MLKL (Mixed lineage kinase domain like pseudokinase), Sus scrofa

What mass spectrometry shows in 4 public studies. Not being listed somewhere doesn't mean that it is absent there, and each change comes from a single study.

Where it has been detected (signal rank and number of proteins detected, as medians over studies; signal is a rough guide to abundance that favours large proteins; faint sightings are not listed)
- stomach pylorus — no. 2000 of 3000 (1 study)
- endometrium — no. 2700 of 5100 (1 study)
- pancreatic ductal organoids — no. 3600 of 8300 (1 study)
- lung — no. 4000 of 6100 (1 study)